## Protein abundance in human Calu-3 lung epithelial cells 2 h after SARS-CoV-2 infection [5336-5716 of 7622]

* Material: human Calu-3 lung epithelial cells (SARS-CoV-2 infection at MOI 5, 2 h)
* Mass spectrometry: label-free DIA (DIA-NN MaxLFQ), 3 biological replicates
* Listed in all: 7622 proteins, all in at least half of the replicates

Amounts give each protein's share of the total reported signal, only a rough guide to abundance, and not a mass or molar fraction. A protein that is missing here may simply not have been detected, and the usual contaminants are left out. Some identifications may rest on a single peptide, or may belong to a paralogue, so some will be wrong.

Gene	Protein	Share (ppm)	Detected in
CDHR4	Cadherin-related family member 4	12	2/3
PDZD8	PDZ domain-containing protein 8	12	3/3
ALG12	Dol-P-Man:Man(7)GlcNAc(2)-PP-Dol alpha-1,6-mannosyltransferase	12	3/3
OGFOD3	2-oxoglutarate and iron-dependent oxygenase domain-containing protein 3	12	3/3
GPN3	GPN-loop GTPase 3	12	3/3
LPCAT4	Lysophospholipid acyltransferase LPCAT4	12	3/3
ADGRG6	Adhesion G-protein coupled receptor G6	12	3/3
UBIAD1	UbiA prenyltransferase domain-containing protein 1	12	3/3
PTPN14	Tyrosine-protein phosphatase non-receptor type 14	12	3/3
JMJD8	JmjC domain-containing protein 8	12	3/3
WAPL	Wings apart-like protein homolog	12	3/3
RAB2B	Ras-related protein Rab-2B	12	3/3
PRKAA2	5'-AMP-activated protein kinase catalytic subunit alpha-2	12	3/3
PROM1	Prominin-1	12	3/3
SNX15	Sorting nexin-15	12	3/3
ELP5	Elongator complex protein 5	12	3/3
RBM45	RNA-binding protein 45	12	3/3
AP4S1	AP-4 complex subunit sigma-1	12	3/3
TNRC6B	Trinucleotide repeat-containing gene 6B protein	12	3/3
NHERF2	Na(+)/H(+) exchange regulatory cofactor NHE-RF2	12	3/3
STK17B	Serine/threonine-protein kinase 17B	12	3/3
LIAT1	Protein LIAT1	12	3/3
HSCB	Iron-sulfur cluster co-chaperone protein HscB	12	3/3
TIMP3	Metalloproteinase inhibitor 3	12	3/3
VGLL1	Transcription cofactor vestigial-like protein 1	12	3/3
TTC39A	Tetratricopeptide repeat protein 39A	12	3/3
IRAK1	Interleukin-1 receptor-associated kinase 1	12	3/3
ERCC3	General transcription and DNA repair factor IIH helicase/translocase subunit XPB	12	3/3
MMAA	Methylmalonic aciduria type A protein, mitochondrial	12	3/3
CES3	Carboxylesterase 3	12	3/3
BRD1	Bromodomain-containing protein 1	12	3/3
MTR	Methionine synthase	12	3/3
ALKBH6	Probable RNA/DNA demethylase ALKBH6	12	3/3
RPP25L	Ribonuclease P protein subunit p25-like protein	12	3/3
DNAJC17	DnaJ homolog subfamily C member 17	12	3/3
TAMM41	Phosphatidate cytidylyltransferase, mitochondrial	12	3/3
AKAP17A	A-kinase anchor protein 17A	12	3/3
ABCB8	Mitochondrial potassium channel ATP-binding subunit	12	3/3
NSMCE4A	Non-structural maintenance of chromosomes element 4 homolog A	12	3/3
RNF17	RING finger protein 17	12	2/3
ARHGEF11	Rho guanine nucleotide exchange factor 11	12	3/3
DHX57	Putative ATP-dependent RNA helicase DHX57	12	3/3
NCAPH2	Condensin-2 complex subunit H2	12	3/3
MTMR2	Phosphatidylinositol-3,5-bisphosphate 3-phosphatase MTMR2	12	3/3
IRF9	Interferon regulatory factor 9	12	3/3
CMPK2	UMP-CMP kinase 2, mitochondrial	12	3/3
GINS1	DNA replication complex GINS protein PSF1	12	3/3
DHRS13	Dehydrogenase/reductase SDR family member 13	12	3/3
IKBKB	Inhibitor of nuclear factor kappa-B kinase subunit beta	12	3/3
COL3A1	Collagen alpha-1(III) chain	12	3/3
FAM83D	Protein FAM83D	12	3/3
RICTOR	Rapamycin-insensitive companion of mTOR	12	3/3
ASAP1	Arf-GAP with SH3 domain, ANK repeat and PH domain-containing protein 1	12	3/3
DPH5	Diphthine methyl ester synthase	12	3/3
SAV1	Protein salvador homolog 1	12	3/3
KDM4A	Lysine-specific demethylase 4A	12	3/3
HECTD3	E3 ubiquitin-protein ligase HECTD3	12	3/3
MSRB2	Methionine-R-sulfoxide reductase B2, mitochondrial	12	3/3
BPTF	Nucleosome-remodeling factor subunit BPTF	12	3/3
ACD	Adrenocortical dysplasia protein homolog	12	3/3
USP36	Ubiquitin carboxyl-terminal hydrolase 36	12	3/3
NBR1	Next to BRCA1 gene 1 protein	12	3/3
CCNA2	Cyclin-A2	12	3/3
QSER1	Glutamine and serine-rich protein 1	12	3/3
Mgu	Uroporphyrinogen-III synthase	12	3/3
SLC6A14	Sodium- and chloride-dependent neutral and basic amino acid transporter B(0+)	12	3/3
FOXA1	Hepatocyte nuclear factor 3-alpha	12	3/3
NFIB	Nuclear factor 1 B-type	12	3/3
MYL7	Myosin regulatory light chain 2, atrial isoform	12	3/3
ELOA	Elongin-A	12	3/3
NFKBIE	NF-kappa-B inhibitor epsilon	12	3/3
ZBTB7B	Zinc finger and BTB domain-containing protein 7B	12	3/3
STK17A	Serine/threonine-protein kinase 17A	12	3/3
HABP4	Intracellular hyaluronan-binding protein 4	12	3/3
RNF126	E3 ubiquitin-protein ligase RNF126	12	3/3
CNEP1R1	Nuclear envelope phosphatase-regulatory subunit 1	12	3/3
REL	Proto-oncogene c-Rel	12	3/3
EPM2AIP1	EPM2A-interacting protein 1	12	3/3
ZNF592	Zinc finger protein 592	12	3/3
TMEM267	Transmembrane protein 267	12	3/3
RHOQ	Rho-related GTP-binding protein RhoQ	12	2/3
RFC1	Replication factor C subunit 1	12	3/3
TUSC2	Tumor suppressor candidate 2	12	3/3
REV3L	DNA polymerase zeta catalytic subunit	12	2/3
MALSU1	Mitochondrial assembly of ribosomal large subunit protein 1	12	3/3
PDE8A	High affinity cAMP-specific and IBMX-insensitive 3',5'-cyclic phosphodiesterase 8A	12	3/3
LRRC41	Leucine-rich repeat-containing protein 41	12	3/3
DYM	Dymeclin	12	3/3
KCTD5	BTB/POZ domain-containing protein KCTD5	12	3/3
SLC30A6	Zinc transporter 6	12	3/3
PALM3	Paralemmin-3	12	3/3
HDDC3	Guanosine-3',5'-bis(diphosphate) 3'-pyrophosphohydrolase MESH1	12	3/3
LTN1	E3 ubiquitin-protein ligase listerin	12	3/3
CKLF	Chemokine-like factor	12	2/3
CDC6	Cell division control protein 6 homolog	12	3/3
LYN	Tyrosine-protein kinase Lyn	12	3/3
ADGRL2	Adhesion G protein-coupled receptor L2	12	3/3
NFIC	Nuclear factor 1 C-type	12	3/3
PNISR	Arginine/serine-rich protein PNISR	12	3/3
TRPT1	tRNA 2'-phosphotransferase 1	12	3/3
SARAF	Store-operated calcium entry-associated regulatory factor	12	3/3
RIPK1	Receptor-interacting serine/threonine-protein kinase 1	12	3/3
EPB41L5	Band 4.1-like protein 5	12	3/3
FBLIM1	Filamin-binding LIM protein 1	12	3/3
PSENEN	Gamma-secretase subunit PEN-2	12	3/3
CCDC120	Coiled-coil domain-containing protein 120	12	3/3
CHD2	Chromodomain-helicase-DNA-binding protein 2	12	3/3
SHANK2	SH3 and multiple ankyrin repeat domains protein 2	12	3/3
TAOK2	Serine/threonine-protein kinase TAO2	12	3/3
RFX5	DNA-binding protein RFX5	12	3/3
OTUD4	OTU domain-containing protein 4	12	3/3
CHEK1	Serine/threonine-protein kinase Chk1	12	3/3
FBXO21	F-box only protein 21	12	3/3
CEP131	Centrosomal protein of 131 kDa	12	3/3
ITPKC	Inositol-trisphosphate 3-kinase C	12	3/3
SPECC1L	Cytospin-A	12	3/3
MORC3	MORC family CW-type zinc finger protein 3	12	3/3
ERBB3	Receptor tyrosine-protein kinase erbB-3	12	3/3
CDCA8	Borealin	12	3/3
C5orf24	UPF0461 protein C5orf24	12	3/3
GLCE	D-glucuronyl C5-epimerase	12	3/3
CTBS	Di-N-acetylchitobiase	12	3/3
BRK1	Protein BRICK1	12	3/3
ENTPD4	Ectonucleoside triphosphate diphosphohydrolase 4	12	3/3
TRMU	Mitochondrial tRNA-specific 2-thiouridylase 1	12	3/3
TUBB8	Tubulin beta-8 chain	12	3/3
MOB2	MOB kinase activator 2	12	3/3
DCAKD	Dephospho-CoA kinase domain-containing protein	12	3/3
TDP1	Tyrosyl-DNA phosphodiesterase 1	12	3/3
CPM	Carboxypeptidase M	12	3/3
VPS41	Vacuolar protein sorting-associated protein 41 homolog	12	3/3
DSN1	Kinetochore-associated protein DSN1 homolog	12	3/3
PLXNA1	Plexin-A1	12	3/3
SPDL1	Protein Spindly	12	3/3
ZFYVE21	Zinc finger FYVE domain-containing protein 21	12	3/3
PRPF39	Pre-mRNA-processing factor 39	12	3/3
UBE4B	Ubiquitin conjugation factor E4 B	12	3/3
DDX60L	Probable ATP-dependent RNA helicase DDX60-like	12	3/3
SOD3	Extracellular superoxide dismutase [Cu-Zn]	12	3/3
RBM15B	Putative RNA-binding protein 15B	12	3/3
CTAGE9	cTAGE family member 9	12	2/3
RPUSD3	Mitochondrial mRNA pseudouridine synthase RPUSD3	11	3/3
RBSN	Rabenosyn-5	11	3/3
IBTK	Inhibitor of Bruton tyrosine kinase	11	3/3
MASTL	Serine/threonine-protein kinase greatwall	11	3/3
POGK	Pogo transposable element with KRAB domain	11	3/3
CCNL1	Cyclin-L1	11	3/3
AURKA	Aurora kinase A	11	3/3
NVL	Nuclear valosin-containing protein-like	11	3/3
SPAG1	Sperm-associated antigen 1	11	3/3
TMEM258	Dolichyl-diphosphooligosaccharide--protein glycosyltransferase subunit TMEM258	11	3/3
DLG5	Disks large homolog 5	11	3/3
MTERF4	Transcription termination factor 4, mitochondrial	11	3/3
ZNF687	Zinc finger protein 687	11	3/3
IFI27	Interferon alpha-inducible protein 27, mitochondrial	11	3/3
KCTD1	BTB/POZ domain-containing protein KCTD1	11	3/3
LRP10	Low-density lipoprotein receptor-related protein 10	11	3/3
CYTH2	Cytohesin-2	11	3/3
MINK1	Misshapen-like kinase 1	11	3/3
MYO15B	Unconventional myosin-XVB	11	3/3
DHX34	Probable ATP-dependent RNA helicase DHX34	11	3/3
CYP24A1	1,25-dihydroxyvitamin D(3) 24-hydroxylase, mitochondrial	11	3/3
NRBP2	Nuclear receptor-binding protein 2	11	3/3
DENND6A	Protein DENND6A	11	3/3
CSRP2	Cysteine and glycine-rich protein 2	11	3/3
TSKU	Tsukushi	11	3/3
LRRD1	Leucine-rich repeat and death domain-containing protein 1	11	3/3
FARS2	Phenylalanine--tRNA ligase, mitochondrial	11	3/3
NME6	Nucleoside diphosphate kinase 6	11	3/3
NKAP	NF-kappa-B-activating protein	11	3/3
USP40	Ubiquitin carboxyl-terminal hydrolase 40	11	3/3
ATG2A	Autophagy-related protein 2 homolog A	11	3/3
HOMER3	Homer protein homolog 3	11	3/3
HGFAC	Hepatocyte growth factor activator serine protease	11	3/3
CACNA2D1	Voltage-dependent calcium channel subunit alpha-2/delta-1	11	3/3
PWWP2A	PWWP domain-containing protein 2A	11	3/3
FHIP2A	FHF complex subunit HOOK interacting protein 2A	11	3/3
DNAH12	Dynein heavy chain 12, axonemal	11	2/3
FKBP15	FK506-binding protein 15	11	3/3
INTS4	Integrator complex subunit 4	11	3/3
PPP1R37	Protein phosphatase 1 regulatory subunit 37	11	3/3
RIPOR1	Rho family-interacting cell polarization regulator 1	11	3/3
MPHOSPH6	M-phase phosphoprotein 6	11	3/3
METTL16	RNA N(6)-adenosine-methyltransferase METTL16	11	3/3
WASH6P	WAS protein family homolog 6	11	3/3
USP4	Ubiquitin carboxyl-terminal hydrolase 4	11	3/3
C3orf33	Protein C3orf33	11	3/3
POLR3E	DNA-directed RNA polymerase III subunit RPC5	11	3/3
GLT8D1	Glycosyltransferase 8 domain-containing protein 1	11	3/3
TGFB1I1	Transforming growth factor beta-1-induced transcript 1 protein	11	3/3
HMMR	Hyaluronan mediated motility receptor	11	3/3
SHOC2	Leucine-rich repeat protein SHOC-2	11	3/3
CHPF2	Chondroitin sulfate glucuronyltransferase	11	3/3
ADHFE1	Hydroxyacid-oxoacid transhydrogenase, mitochondrial	11	2/3
TIMM9	Mitochondrial import inner membrane translocase subunit Tim9	11	3/3
SEC22A	Vesicle-trafficking protein SEC22a	11	3/3
TNFRSF11A	Tumor necrosis factor receptor superfamily member 11A	11	3/3
PLA2G15	Lysosomal phospholipase A and acyltransferase	11	3/3
IKBKE	Inhibitor of nuclear factor kappa-B kinase subunit epsilon	11	3/3
OSGEPL1	tRNA N6-adenosine threonylcarbamoyltransferase, mitochondrial	11	3/3
FLVCR1	Choline/ethanolamine transporter FLVCR1	11	3/3
EYA4	Protein phosphatase EYA4	11	3/3
TMEM184A	Transmembrane protein 184A	11	3/3
SLC6A9	Sodium- and chloride-dependent glycine transporter 1	11	3/3
CTU1	Cytoplasmic tRNA 2-thiolation protein 1	11	3/3
PPM1M	Protein phosphatase 1M	11	2/3
VMA12	Vacuolar ATPase assembly protein VMA12	11	3/3
HYCC2	Hyccin 2	11	3/3
UBE3B	Ubiquitin-protein ligase E3B	11	3/3
PNPLA4	Patatin-like phospholipase domain-containing protein 4	11	3/3
HERC1	Probable E3 ubiquitin-protein ligase HERC1	11	3/3
RAI1	Retinoic acid-induced protein 1	11	3/3
CCDC127	Coiled-coil domain-containing protein 127	11	3/3
WDR45	WD repeat domain phosphoinositide-interacting protein 4	11	3/3
CHD8	Chromodomain-helicase-DNA-binding protein 8	11	3/3
PCMTD1	Protein-L-isoaspartate O-methyltransferase domain-containing protein 1	11	3/3
CA13	Carbonic anhydrase 13	11	3/3
HPS6	BLOC-2 complex member HPS6	11	3/3
KIAA1257	Cilia and flagella associated protein 92 (putative)	11	2/3
TMEM102	Transmembrane protein 102	11	3/3
PLD1	Phospholipase D1	11	3/3
RBM19	Probable RNA-binding protein 19	11	3/3
PDE3A	cGMP-inhibited 3',5'-cyclic phosphodiesterase 3A	11	3/3
CHML	Rab proteins geranylgeranyltransferase component A 2	11	3/3
SLC49A4	Solute carrier family 49 member 4	11	3/3
SLC25A19	Mitochondrial thiamine pyrophosphate carrier	11	3/3
FCSK	L-fucose kinase	11	3/3
RAB11B	Ras-related protein Rab-11B	11	3/3
PAM	Peptidyl-glycine alpha-amidating monooxygenase	11	3/3
SHCBP1	SHC SH2 domain-binding protein 1	11	3/3
PRIM2	DNA primase large subunit	11	3/3
PIEZO1	Piezo-type mechanosensitive ion channel component 1	11	3/3
PI4KB	Phosphatidylinositol 4-kinase beta	11	3/3
SPIRE1	Protein spire homolog 1	11	3/3
APOBEC3F	DNA dC->dU-editing enzyme APOBEC-3F	11	3/3
NOP10	H/ACA ribonucleoprotein complex subunit 3	11	3/3
RBKS	Ribokinase	11	3/3
NPEPL1	Probable aminopeptidase NPEPL1	11	3/3
FAM199X	Protein FAM199X	11	3/3
DDA1	DET1- and DDB1-associated protein 1	11	3/3
MTMR14	Phosphatidylinositol-3,5-bisphosphate 3-phosphatase MTMR14	11	3/3
ENDOG	Endonuclease G, mitochondrial	11	3/3
HOMER2	Homer protein homolog 2	11	3/3
CADM4	Cell adhesion molecule 4	11	3/3
EXTL3	Exostosin-like 3	11	3/3
HIRA	Protein HIRA	11	3/3
TRIT1	tRNA dimethylallyltransferase	11	3/3
SLC66A3	Solute carrier family 66 member 3	11	3/3
NAB2	NGFI-A-binding protein 2	11	3/3
TRAFD1	TRAF-type zinc finger domain-containing protein 1	11	3/3
PIGG	GPI ethanolamine phosphate transferase 2, catalytic subunit	11	3/3
COIL	Coilin	11	3/3
TLE3	Transducin-like enhancer protein 3	11	3/3
VPS37C	Vacuolar protein sorting-associated protein 37C	11	3/3
TRIM33	E3 ubiquitin-protein ligase TRIM33	11	3/3
SIPA1	Signal-induced proliferation-associated protein 1	11	3/3
FOSL2	Fos-related antigen 2	11	3/3
FBXO28	F-box only protein 28	11	3/3
ENGASE	Cytosolic endo-beta-N-acetylglucosaminidase	11	3/3
POLA2	DNA polymerase alpha subunit B	11	3/3
MANBA	Beta-mannosidase	11	3/3
CAAP1	Caspase activity and apoptosis inhibitor 1	11	3/3
PITPNM1	Membrane-associated phosphatidylinositol transfer protein 1	11	3/3
UGCG	Ceramide glucosyltransferase	11	3/3
ZNF318	Zinc finger protein 318	11	3/3
INO80E	INO80 complex subunit E	11	3/3
FARP2	FERM, ARHGEF and pleckstrin domain-containing protein 2	11	3/3
FEZ2	Fasciculation and elongation protein zeta-2	11	3/3
ONECUT2	One cut domain family member 2	11	3/3
ARMH3	Armadillo-like helical domain-containing protein 3	11	3/3
THEM4	Acyl-coenzyme A thioesterase THEM4	11	3/3
MMP15	Matrix metalloproteinase-15	11	3/3
BTN2A1	Butyrophilin subfamily 2 member A1	11	3/3
NOTCH2	Neurogenic locus notch homolog protein 2	11	3/3
IGFBP7	Insulin-like growth factor-binding protein 7	11	3/3
ZNF579	Zinc finger protein 579	11	3/3
UQCC4	Ubiquinol-cytochrome c reductase complex assembly factor 4	11	3/3
FMC1	Protein FMC1 homolog	11	3/3
DCAF11	DDB1- and CUL4-associated factor 11	11	3/3
MPHOSPH8	M-phase phosphoprotein 8	11	3/3
ZNF706	Zinc finger protein 706	11	2/3
MRTFA	Phosphatase and actin regulator	11	3/3
TMEM164	Transmembrane protein 164	11	3/3
BAIAP2L2	BAR/IMD domain-containing adapter protein 2-like 2	11	3/3
USP33	Ubiquitin carboxyl-terminal hydrolase 33	11	3/3
CCDC126	Coiled-coil domain-containing protein 126	11	3/3
FAM83F	Protein FAM83F	11	3/3
FADS1	Acyl-CoA (8-3)-desaturase	11	3/3
CMIP	C-Maf-inducing protein	11	3/3
CNNM3	Metal transporter CNNM3	11	3/3
CDKN1A	Cyclin-dependent kinase inhibitor 1	11	3/3
PHYHIP	Phytanoyl-CoA hydroxylase-interacting protein	11	3/3
AGAP1	Arf-GAP with GTPase, ANK repeat and PH domain-containing protein 1	11	3/3
NISCH	Nischarin	11	3/3
PLEKHA3	Pleckstrin homology domain-containing family A member 3	11	3/3
TONSL	Tonsoku-like protein	11	3/3
XYLT2	Xylosyltransferase 2	11	3/3
WDR24	GATOR2 complex protein WDR24	11	3/3
TTC13	Tetratricopeptide repeat protein 13	11	3/3
CHAF1B	Chromatin assembly factor 1 subunit B	11	3/3
CKAP2	Cytoskeleton-associated protein 2	11	3/3
GCFC2	Intron Large complex component GCFC2	11	3/3
PHC2	Polyhomeotic-like protein 2	11	3/3
WRAP53	Telomerase Cajal body protein 1	11	3/3
DOCK1	Dedicator of cytokinesis protein 1	11	3/3
DCUN1D5	DCN1-like protein 5	11	3/3
AFAP1	Actin filament-associated protein 1	11	3/3
ABHD12	Lysophosphatidylserine lipase ABHD12	11	3/3
ATXN1L	Ataxin-1-like	11	3/3
NFXL1	NF-X1-type zinc finger protein NFXL1	11	3/3
PDCL	Phosducin-like protein	11	3/3
SLC38A2	Sodium-coupled neutral amino acid symporter 2	11	2/3
FAM110C	Protein FAM110C	11	3/3
STX18	Syntaxin-18	11	3/3
CDH3	Cadherin-3	11	3/3
FBRSL1	Fibrosin-1-like protein	11	3/3
DUS1L	tRNA-dihydrouridine(16/17) synthase [NAD(P)(+)]-like	11	3/3
RALBP1	RalA-binding protein 1	11	3/3
UNK	RING finger protein unkempt homolog	11	3/3
CHRND	Acetylcholine receptor subunit delta	11	3/3
GPATCH8	G patch domain-containing protein 8	11	3/3
SMAGP	Small cell adhesion glycoprotein	11	3/3
ANGPTL7	Angiopoietin-related protein 7	11	3/3
ARID1B	AT-rich interactive domain-containing protein 1B	11	3/3
MKLN1	Muskelin	11	3/3
CD320	CD320 antigen	10	3/3
SLC12A9	Solute carrier family 12 member 9	10	3/3
SLC9A6	Sodium/hydrogen exchanger 6	10	3/3
CFAP45	Cilia- and flagella-associated protein 45	10	3/3
OMA1	Metalloendopeptidase OMA1, mitochondrial	10	3/3
EPN3	Epsin-3	10	3/3
GRAMD2B	GRAM domain-containing protein 2B	10	3/3
RHBDD3	Rhomboid domain-containing protein 3	10	3/3
C2orf49	Ashwin	10	3/3
XPR1	Solute carrier family 53 member 1	10	3/3
ZNF384	Zinc finger protein 384	10	3/3
POGLUT1	Protein O-glucosyltransferase 1	10	3/3
INTS14	Integrator complex subunit 14	10	3/3
INO80C	INO80 complex subunit C	10	3/3
TBC1D22B	TBC1 domain family member 22B	10	3/3
RAF1	RAF proto-oncogene serine/threonine-protein kinase	10	3/3
RNASEH2B	Ribonuclease H2 subunit B	10	3/3
CDC23	Cell division cycle protein 23 homolog	10	3/3
KIF21A	Kinesin-like protein KIF21A	10	3/3
PIK3CA	Phosphatidylinositol 4,5-bisphosphate 3-kinase catalytic subunit alpha isoform	10	3/3
NEB	Nebulin	10	3/3
C4orf33	UPF0462 protein C4orf33	10	3/3
F2RL1	Proteinase-activated receptor 2	10	3/3
APTX	Aprataxin	10	3/3
CEP43	Centrosomal protein 43	10	3/3
ASB15	Ankyrin repeat and SOCS box protein 15	10	3/3
BLOC1S4	Biogenesis of lysosome-related organelles complex 1 subunit 4	10	3/3
RWDD4	RWD domain-containing protein 4	10	3/3
CASKIN2	Caskin-2	10	3/3
TIMM8B	Mitochondrial import inner membrane translocase subunit Tim8 B	10	3/3
ZZEF1	Zinc finger ZZ-type and EF-hand domain-containing protein 1	10	3/3
NDUFAF5	Arginine-hydroxylase NDUFAF5, mitochondrial	10	3/3
KIF1C	Kinesin-like protein KIF1C	10	3/3
CENPC	Centromere protein C	10	3/3
TRIM13	E3 ubiquitin-protein ligase TRIM13	10	3/3
LRSAM1	E3 ubiquitin-protein ligase LRSAM1	10	3/3
GPR108	Protein GPR108	10	2/3
CHUK	Inhibitor of nuclear factor kappa-B kinase subunit alpha	10	3/3
GRAMD4	GRAM domain-containing protein 4	10	3/3
DUSP14	Dual specificity protein phosphatase 14	10	3/3
NCAPG2	Condensin-2 complex subunit G2	10	3/3
SLC25A32	Solute carrier family 25 member 32	10	3/3
SMC5	Structural maintenance of chromosomes protein 5	10	3/3
METTL2B	tRNA N(3)-cytidine methyltransferase METTL2B	10	3/3
MAFK	Transcription factor MafK	10	3/3
CHSY1	Chondroitin sulfate synthase 1	10	3/3
AKAP11	A-kinase anchor protein 11	10	3/3
PRCP	Lysosomal Pro-X carboxypeptidase	10	3/3
RSPH14	Radial spoke head 14 homolog	10	3/3
ATP13A3	Polyamine-transporting ATPase 13A3	10	3/3
ABI2	Abl interactor 2	10	3/3
HNF4A	Hepatocyte nuclear factor 4-alpha	10	3/3
RECQL5	ATP-dependent DNA helicase Q5	10	3/3
RBMX2	RNA-binding motif protein, X-linked 2	10	3/3
TRIM65	E3 ubiquitin-protein ligase TRIM65	10	3/3
NSMCE1	Non-structural maintenance of chromosomes element 1 homolog	10	3/3